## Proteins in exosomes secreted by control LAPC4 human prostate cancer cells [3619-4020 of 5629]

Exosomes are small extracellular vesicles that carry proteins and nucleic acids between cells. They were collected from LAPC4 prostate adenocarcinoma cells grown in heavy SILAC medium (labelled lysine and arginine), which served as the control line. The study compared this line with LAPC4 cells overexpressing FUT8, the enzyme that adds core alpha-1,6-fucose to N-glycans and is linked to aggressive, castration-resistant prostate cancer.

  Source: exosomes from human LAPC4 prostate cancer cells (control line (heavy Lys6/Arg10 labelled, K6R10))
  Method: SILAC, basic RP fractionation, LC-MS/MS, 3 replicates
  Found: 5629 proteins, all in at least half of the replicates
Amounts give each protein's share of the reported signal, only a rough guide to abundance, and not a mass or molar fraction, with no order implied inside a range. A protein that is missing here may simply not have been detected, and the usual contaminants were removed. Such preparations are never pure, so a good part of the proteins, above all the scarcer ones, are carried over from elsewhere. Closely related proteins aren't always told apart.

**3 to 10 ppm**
Gene name	Name
AAK1	AP2-associated protein kinase 1
ACBD6	Acyl-CoA-binding domain-containing protein 6
ACSS1	Acetyl-coenzyme A synthetase 2-like, mitochondrial
ACSS2	Acetyl-coenzyme A synthetase, cytoplasmic
ACVR1	Activin receptor type-1
ACY1	Aminoacylase-1
ADNP	Activity-dependent neuroprotector homeobox protein
AGAP3	Arf-GAP with GTPase, ANK repeat and PH domain-containing protein 3
AGO2	Protein argonaute-2
AGPAT1	1-acyl-sn-glycerol-3-phosphate acyltransferase alpha
AHCYL2	Adenosylhomocysteinase 3
AK6	Adenylate kinase isoenzyme 6
AKAP8L	A-kinase anchor protein 8-like
ALDH1A2	Retinal dehydrogenase 2
ALDH1L1	Cytosolic 10-formyltetrahydrofolate dehydrogenase
ALG1	Chitobiosyldiphosphodolichol beta-mannosyltransferase
ALG2	Alpha-1,3/1,6-mannosyltransferase ALG2
AMY2A/AMY2B	Pancreatic alpha-amylase
ANKRD33B	Ankyrin repeat domain-containing protein 33B
ANTXR2	Anthrax toxin receptor 2
AOC3	Amine oxidase [copper-containing] 3
APOE	Apolipoprotein E
APPL2	DCC-interacting protein 13-beta
ARFGAP2	ADP-ribosylation factor GTPase-activating protein 2
ASAP1	Arf-GAP with SH3 domain, ANK repeat and PH domain-containing protein 1
ATF1/CREB1	Cyclic AMP-dependent transcription factor ATF-1
ATF3	Cyclic AMP-dependent transcription factor ATF-3
ATG2B	Autophagy-related protein 2 homolog B
ATG7	Ubiquitin-like modifier-activating enzyme ATG7
ATM	Serine-protein kinase ATM
ATP7B	Copper-transporting ATPase 2
B4GALT1	Beta-1,4-galactosyltransferase 1
BABAM1	BRISC and BRCA1-A complex member 1
BACC1	BPTF-associated chromatin complex component 1
BCAS3	BCAS3 microtubule associated cell migration factor
BCAT1	Branched-chain-amino-acid aminotransferase, cytosolic
BNIP1	Vesicle transport protein SEC20
BPTF	Nucleosome-remodeling factor subunit BPTF
C17orf75	Protein Njmu-R1
C1orf21	Uncharacterized protein C1orf21
C1orf226	Uncharacterized protein C1orf226
C6orf120	UPF0669 protein C6orf120
C8orf82	UPF0598 protein C8orf82
CACHD1	VWFA and cache domain-containing protein 1
CASP7	Caspase-7
CASP8	Caspase-8
CD84	SLAM family member 5
CDV3	Protein CDV3 homolog
CEP164	Centrosomal protein of 164 kDa
CERT1	Ceramide transfer protein
CFAP36	Cilia- and flagella-associated protein 36
CHCHD4	Mitochondrial intermembrane space import and assembly protein 40
CHM	Rab proteins geranylgeranyltransferase component A 1
CKS2	Cyclin-dependent kinases regulatory subunit 2
CLIP1	CAP-Gly domain-containing linker protein 1
CLUH	Clustered mitochondria protein homolog
CMTM4	CKLF-like MARVEL transmembrane domain-containing protein 4
CNKSR3	Connector enhancer of kinase suppressor of ras 3
CNN2	Calponin-2
CNTFR	Ciliary neurotrophic factor receptor subunit alpha
COG2	Conserved oligomeric Golgi complex subunit 2
COG3	Conserved oligomeric Golgi complex subunit 3
COMMD3	COMM domain-containing protein 3
COMTD1	Catechol O-methyltransferase domain-containing protein 1
COQ6	Ubiquinone biosynthesis monooxygenase COQ6, mitochondrial
COQ7	NADPH-dependent 3-demethoxyubiquinone 3-hydroxylase, mitochondrial
CORO1A	Coronin-1A
CRELD1	Protein disulfide isomerase CRELD1
CRYAB	Alpha-crystallin B chain
CSNK1G1	Casein kinase I isoform gamma-1
CTR9	RNA polymerase-associated protein CTR9 homolog
CXorf38	Uncharacterized protein CXorf38
CYBC1	Cytochrome b-245 chaperone 1
DCAF11	DDB1- and CUL4-associated factor 11
DCTD	Deoxycytidylate deaminase
DCTN3	Dynactin subunit 3
DCTN4	Dynactin subunit 4
DDX10	Probable ATP-dependent RNA helicase DDX10
DDX50	ATP-dependent RNA helicase DDX50
DEFB1	Beta-defensin 1
DGKA	Diacylglycerol kinase alpha
DGLUCY	D-glutamate cyclase, mitochondrial
DHTKD1	2-oxoadipate dehydrogenase complex component E1
DHX38	Pre-mRNA-splicing factor ATP-dependent RNA helicase PRP16
DHX40	Probable ATP-dependent RNA helicase DHX40
DHX57	Putative ATP-dependent RNA helicase DHX57
DIMT1	Dimethyladenosine transferase
DNAJC21	DnaJ homolog subfamily C member 21
DNAJC9	DnaJ homolog subfamily C member 9
DNMBP	Dynamin-binding protein
DOHH	Deoxyhypusine hydroxylase
DYNLT3	Dynein light chain Tctex-type 3
EEFSEC	Selenocysteine-specific elongation factor
EFNA5	Ephrin-A5
EHBP1	EH domain-binding protein 1
EHBP1L1	EH domain-binding protein 1-like protein 1
EI24	Etoposide-induced protein 2.4 homolog
EIF2B2	Translation initiation factor eIF2B subunit beta
ELAPOR2	Endosome/lysosome-associated apoptosis and autophagy regulator family member 2
ELOA	Elongin-A
ELOVL1	Very long chain fatty acid elongase 1
ENTR1	Endosome-associated-trafficking regulator 1
ERAL1	GTPase Era, mitochondrial
ERBB2	Receptor tyrosine-protein kinase erbB-2
ERCC3	General transcription and DNA repair factor IIH helicase/translocase subunit XPB
ERICH5	Glutamate-rich protein 5
ETFDH	Electron transfer flavoprotein-ubiquinone oxidoreductase, mitochondrial
ETNK1	Ethanolamine kinase 1
EXOG	Nuclease EXOG, mitochondrial
EXOSC1	Exosome complex component CSL4
EXT2	Exostosin-2
F13A1	Coagulation factor XIII A chain
FADS1	Acyl-CoA (8-3)-desaturase
FAIM	Fas apoptotic inhibitory molecule 1
FANCA	Fanconi anemia group A protein
FAR1	Fatty acyl-CoA reductase 1
FASTKD1	FAST kinase domain-containing protein 1, mitochondrial
FAU	Ubiquitin-like FUBI-ribosomal protein eS30 fusion protein
FBXO17	F-box only protein 17
FCGRT	IgG receptor FcRn large subunit p51
FCHO2	F-BAR domain only protein 2
FHIP1B	FHF complex subunit HOOK-interacting protein 1B
FMC1	Protein FMC1 homolog
FUCA2	Plasma alpha-L-fucosidase
FXR2	RNA-binding protein FXR2
GAMT	Guanidinoacetate N-methyltransferase
GET4	Golgi to ER traffic protein 4 homolog
GFER	FAD-linked sulfhydryl oxidase ALR
GGT7	Glutathione hydrolase 7
GLA	Alpha-galactosidase A
GMPR	GMP reductase 1
GMPR2	GMP reductase 2
GOSR2	Golgi SNAP receptor complex member 2
GPR107	Protein GPR107
GPSM2	G-protein-signaling modulator 2
GREM1	Gremlin-1
GRID1	Glutamate receptor ionotropic, delta-1
GRK5	G protein-coupled receptor kinase 5
GSDME	Gasdermin-E
GSN	Gelsolin
GUCY1B1	Guanylate cyclase soluble subunit beta-1
HABP2	Factor VII-activating protease
HACD2	Very-long-chain (3R)-3-hydroxyacyl-CoA dehydratase 2
HACE1	E3 ubiquitin-protein ligase HACE1
HIP1	Huntingtin-interacting protein 1
HPD	4-hydroxyphenylpyruvate dioxygenase
HS3ST3B1/HS3ST3A1/HS3ST4	Heparan sulfate glucosamine 3-O-sulfotransferase 3B1
HSBP1	Heat shock factor-binding protein 1
IER3IP1	Immediate early response 3-interacting protein 1
IFNGR1	Interferon gamma receptor 1
IFT27	Intraflagellar transport protein 27 homolog
IGFBP7	Insulin-like growth factor-binding protein 7
IK	Protein Red
ILKAP	Integrin-linked kinase-associated serine/threonine phosphatase 2C
IMP3	U3 small nucleolar ribonucleoprotein protein IMP3
INTS1	Integrator complex subunit 1
INTS13	Integrator complex subunit 13
INTS3	Integrator complex subunit 3
IQSEC2	IQ motif and SEC7 domain-containing protein 2
IRF2BP1	Interferon regulatory factor 2-binding protein 1
ITGA2B	Integrin alpha-IIb
ITGB1BP1	Integrin beta-1-binding protein 1
ITPR3	Inositol 1,4,5-trisphosphate-gated calcium channel ITPR3
JMJD6	Bifunctional arginine demethylase and lysyl-hydroxylase JMJD6
KCMF1	E3 ubiquitin-protein ligase KCMF1
KCNAB2	Voltage-gated potassium channel subunit beta-2
KCTD3	BTB/POZ domain-containing protein KCTD3
KGD4	Alpha-ketoglutarate dehydrogenase component 4
KIF21A	Kinesin-like protein KIF21A
KRI1	Protein KRI1 homolog
KRT19	Keratin, type I cytoskeletal 19
KTN1	Kinectin
KYAT1	Kynurenine--oxoglutarate transaminase 1
LARP4	La-related protein 4
LNPK	Endoplasmic reticulum junction formation protein lunapark
LONP2	Lon protease homolog 2, peroxisomal
LPCAT2	Lysophosphatidylcholine acyltransferase 2
LPCAT3	Lysophospholipid acyltransferase 5
LRG1	Leucine-rich alpha-2-glycoprotein
LRSAM1	E3 ubiquitin-protein ligase LRSAM1
LSM14A	Protein LSM14 homolog A
LUC7L	Putative RNA-binding protein Luc7-like 1
LYAR	Cell growth-regulating nucleolar protein
LZTFL1	Leucine zipper transcription factor-like protein 1
MAN1A1	Mannosyl-oligosaccharide 1,2-alpha-mannosidase IA
MAN2A1	Alpha-mannosidase 2
MAN2B1	Lysosomal alpha-mannosidase
MAN2C1	Alpha-mannosidase 2C1
MBOAT7	Membrane-bound acylglycerophosphatidylinositol O-acyltransferase MBOAT7
MBP	Myelin basic protein
MCRIP1	Mapk-regulated corepressor-interacting protein 1
MCUB	Calcium uniporter regulatory subunit MCUb, mitochondrial
MED24	Mediator of RNA polymerase II transcription subunit 24
MED25	Mediator of RNA polymerase II transcription subunit 25
MED4	Mediator of RNA polymerase II transcription subunit 4
METTL15	12S rRNA N(4)-cytidine methyltransferase METTL15
MFAP2	Microfibrillar-associated protein 2
MICAL1	[F-actin]-monooxygenase MICAL1
MICB	MHC class I polypeptide-related sequence B
MICU2	Calcium uptake protein 2, mitochondrial
MID1	E3 ubiquitin-protein ligase Midline-1
MINPP1	Multiple inositol polyphosphate phosphatase 1
MOB3B	MOB kinase activator 3B
MPC2	Mitochondrial pyruvate carrier 2
MPHOSPH8	M-phase phosphoprotein 8
MRPS18C	Small ribosomal subunit protein bS18m
MT-ND5	NADH-ubiquinone oxidoreductase chain 5
NAA16	N-alpha-acetyltransferase 16, NatA auxiliary subunit
NAA25	N-alpha-acetyltransferase 25, NatB auxiliary subunit
NDUFAF1	Complex I intermediate-associated protein 30, mitochondrial
NDUFS6	NADH dehydrogenase [ubiquinone] iron-sulfur protein 6, mitochondrial
NEK7/NEK6	Serine/threonine-protein kinase Nek7
NENF	Neudesin
NIPSNAP3A	Protein NipSnap homolog 3A
NME6	Nucleoside diphosphate kinase 6
NOL11	Nucleolar protein 11
NRP2	Neuropilin-2
NSD2	Histone-lysine N-methyltransferase NSD2
NSD3	Histone-lysine N-methyltransferase NSD3
NT5C	5'(3')-deoxyribonucleotidase, cytosolic type
NUDCD1	NudC domain-containing protein 1
NUDT12	NAD-capped RNA hydrolase NUDT12
NUDT3	Diphosphoinositol polyphosphate phosphohydrolase 1
NUP153	Nuclear pore complex protein Nup153
NVL	Nuclear valosin-containing protein-like
ODR4	Protein odr-4 homolog
ORC3	Origin recognition complex subunit 3
ORC4	Origin recognition complex subunit 4
ORC5	Origin recognition complex subunit 5
OSBPL8	Oxysterol-binding protein-related protein 8
OSGEPL1	tRNA N6-adenosine threonylcarbamoyltransferase, mitochondrial
PABPC4L	Polyadenylate-binding protein 4-like
PALS1	Protein PALS1
PAPSS2	Bifunctional 3'-phosphoadenosine 5'-phosphosulfate synthase 2
PARVB	Beta-parvin
PCDH9	Protocadherin-9
PCSK6	Proprotein convertase subtilisin/kexin type 6
PDCD2L	Programmed cell death protein 2-like
PDE8A	High affinity cAMP-specific and IBMX-insensitive 3',5'-cyclic phosphodiesterase 8A
PDF	Peptide deformylase, mitochondrial
PDK1	[Pyruvate dehydrogenase (acetyl-transferring)] kinase isozyme 1, mitochondrial
PDLIM7	PDZ and LIM domain protein 7
PEX19	Peroxisomal biogenesis factor 19
PEX5	Peroxisomal targeting signal 1 receptor
PHF5A	PHD finger-like domain-containing protein 5A
PKMYT1	Membrane-associated tyrosine- and threonine-specific cdc2-inhibitory kinase
PLAUR	Urokinase plasminogen activator surface receptor
PLD2	Phospholipase D2
PLEKHF1	Pleckstrin homology domain-containing family F member 1
PLOD2	Procollagen-lysine,2-oxoglutarate 5-dioxygenase 2
PNPLA6	Patatin-like phospholipase domain-containing protein 6
PNPLA8	Calcium-independent phospholipase A2-gamma
POLD3	DNA polymerase delta subunit 3
POLR2G	DNA-directed RNA polymerase II subunit RPB7
PPP1R12A	Protein phosphatase 1 regulatory subunit 12A
PPP1R14C	Protein phosphatase 1 regulatory subunit 14C
PPP2R2D	Serine/threonine-protein phosphatase 2A 55 kDa regulatory subunit B delta isoform
PPP2R5A	Serine/threonine-protein phosphatase 2A 56 kDa regulatory subunit alpha isoform
PRKAA2	5'-AMP-activated protein kinase catalytic subunit alpha-2
PRKD1	Serine/threonine-protein kinase D1
PRPF38B	Pre-mRNA-splicing factor 38B
PRRC2C	Protein PRRC2C
PRUNE1	Exopolyphosphatase PRUNE1
PSMG3	Proteasome assembly chaperone 3
PSTPIP2	Proline-serine-threonine phosphatase-interacting protein 2
QKI	KH domain-containing RNA-binding protein QKI
QNG1	Queuosine 5'-phosphate N-glycosylase/hydrolase
QRSL1	Glutamyl-tRNA(Gln) amidotransferase subunit A, mitochondrial
R3HCC1	R3H and coiled-coil domain-containing protein 1
RABGAP1	Rab GTPase-activating protein 1
RAD21	Double-strand-break repair protein rad21 homolog
RADX	RPA-related protein RADX
RBBP6	E3 ubiquitin-protein ligase RBBP6
RBM17	Splicing factor 45
RBPJ	Recombining binding protein suppressor of hairless
RECK	Reversion-inducing cysteine-rich protein with Kazal motifs
RFT1	Man(5)GlcNAc(2)-PP-dolichol translocation protein RFT1
RHBDF2	Inactive rhomboid protein 2
RIPK1	Receptor-interacting serine/threonine-protein kinase 1
RNASEH2A	Ribonuclease H2 subunit A
RNASET2	Ribonuclease T2
RNF40	E3 ubiquitin-protein ligase BRE1B
ROBO1	Roundabout homolog 1
RPF1	Ribosome production factor 1
RPF2	Ribosome production factor 2 homolog
RRP1	Ribosomal RNA processing protein 1 homolog A
RRP8	Ribosomal RNA-processing protein 8
RTN4RL2	Reticulon-4 receptor-like 2
RUFY1	RUN and FYVE domain-containing protein 1
S100A8	Protein S100-A8
SART1	U4/U6.U5 tri-snRNP-associated protein 1
SBF2	Myotubularin-related protein 13
SCAF4	SR-related and CTD-associated factor 4
SDAD1	Protein SDA1 homolog
SDC1	Syndecan-1
SDHAF2	Succinate dehydrogenase assembly factor 2, mitochondrial
SDR39U1	Epimerase family protein SDR39U1
SEC24B	Protein transport protein Sec24B
SEC24D	Protein transport protein Sec24D
SELENBP1	Methanethiol oxidase
SELENOF	Selenoprotein F
SENP3	Sentrin-specific protease 3
SEPTIN10	Septin-10
SERPING1	Plasma protease C1 inhibitor
SETD2	Histone-lysine N-methyltransferase SETD2
SIGMAR1	Sigma non-opioid intracellular receptor 1
SLC12A6	Solute carrier family 12 member 6
SLC22A5	Organic cation/carnitine transporter 2
SLC25A20	Mitochondrial carnitine/acylcarnitine carrier protein
SLC27A4	Long-chain fatty acid transport protein 4
SLC35B2	Adenosine 3'-phospho 5'-phosphosulfate transporter 1
SLC38A3	Sodium-coupled neutral amino acid transporter 3
SLC43A1	Large neutral amino acids transporter small subunit 3
SLC44A5	Choline transporter-like protein 5
SLC46A1	Proton-coupled folate transporter
SLC9A1	Sodium/hydrogen exchanger 1
SMIM1	Small integral membrane protein 1
SMN1	Survival motor neuron protein
SNX11	Sorting nexin-11
SPNS1	Protein spinster homolog 1
SPTBN2	Spectrin beta chain, non-erythrocytic 2
STAM2	Signal transducing adapter molecule 2
STK16	Serine/threonine-protein kinase 16
STRADB	STE20-related kinase adapter protein beta
STX11	Syntaxin-11
SYNE1	Nesprin-1
SYNJ2BP	Synaptojanin-2-binding protein
SYT7	Synaptotagmin-7
TAMM41	Phosphatidate cytidylyltransferase, mitochondrial
TAP2	Antigen peptide transporter 2
TBC1D9B	TBC1 domain family member 9B
TBPL1	TATA box-binding protein-like 1
TEX264	Testis-expressed protein 264
TFB1M	Dimethyladenosine transferase 1, mitochondrial
THEM4	Acyl-coenzyme A thioesterase THEM4
THG1L	Probable tRNA(His) guanylyltransferase
TIMM10B	Mitochondrial import inner membrane translocase subunit Tim10 B
TIMM8B	Mitochondrial import inner membrane translocase subunit Tim8 B
TLE3	Transducin-like enhancer protein 3
TM9SF1	Transmembrane 9 superfamily member 1
TMC7	Transmembrane channel-like protein 7
TMEM165	Putative divalent cation/proton antiporter TMEM165
TMEM214	Transmembrane protein 214
TMEM259	Membralin
TMEM59	Transmembrane protein 59
TMEM87A	Transmembrane protein 87A
TMLHE	Trimethyllysine dioxygenase, mitochondrial
TMOD3	Tropomodulin-3
TNKS1BP1	182 kDa tankyrase-1-binding protein
TNS3	Tensin-3
TOM1	Target of Myb1 membrane trafficking protein
TOR3A	Torsin-3A
TP53RK	EKC/KEOPS complex subunit TP53RK
TPD52L1	Tumor protein D53
TPM1	Tropomyosin alpha-1 chain
TPP1	Tripeptidyl-peptidase 1
TPRKB	EKC/KEOPS complex subunit TPRKB
TRAPPC11	Trafficking protein particle complex subunit 11
TRAPPC8	Trafficking protein particle complex subunit 8
TRIM33	E3 ubiquitin-protein ligase TRIM33
TRIM49D1	Tripartite motif-containing protein 49D
TRIM65	E3 ubiquitin-protein ligase TRIM65
TRMT11	tRNA (guanine(10)-N(2))-methyltransferase TRMT11
TRMT6	tRNA (adenine(58)-N(1))-methyltransferase non-catalytic subunit TRM6
TRNT1	CCA tRNA nucleotidyltransferase 1, mitochondrial
TSC2	Tuberin
TTC4	Tetratricopeptide repeat protein 4
TTC9C	Tetratricopeptide repeat protein 9C
TTF2	Transcription termination factor 2
TUBA4A	Tubulin alpha-4A chain
TUBGCP6	Gamma-tubulin complex component 6
TULP3	Tubby-related protein 3
TVP23B/TVP23C	Golgi apparatus membrane protein TVP23 homolog B
UBAC1	Ubiquitin-associated domain-containing protein 1
UBASH3B	Ubiquitin-associated and SH3 domain-containing protein B
UBE2Q1	Ubiquitin-conjugating enzyme E2 Q1
UBXN4	UBX domain-containing protein 4
UFC1	Ubiquitin-fold modifier-conjugating enzyme 1
UGT8	2-hydroxyacylsphingosine 1-beta-galactosyltransferase
UTP6	U3 small nucleolar RNA-associated protein 6 homolog
VAPA	Vesicle-associated membrane protein-associated protein A
VMP1	Vacuole membrane protein 1
VPS50	Syndetin
WAPL	Wings apart-like protein homolog
WDHD1	WD repeat and HMG-box DNA-binding protein 1
WDR20	WD repeat-containing protein 20
WDR43	WD repeat-containing protein 43
WDR46	WD repeat-containing protein 46
WDR54	WD repeat-containing protein 54
WDR7	WD repeat-containing protein 7
WDR74	WD repeat-containing protein 74
WIPF2	WAS/WASL-interacting protein family member 2
XPR1	Solute carrier family 53 member 1
XXYLT1	Xyloside xylosyltransferase 1
YIF1A	Protein YIF1A
YIPF4	Protein YIPF4
ZC3H11A	Zinc finger CCCH domain-containing protein 11A
ZDHHC18	Palmitoyltransferase ZDHHC18
ZDHHC20	Palmitoyltransferase ZDHHC20
ZFAND2B	AN1-type zinc finger protein 2B
ZNF768	Zinc finger protein 768
ZNHIT2	Zinc finger HIT domain-containing protein 2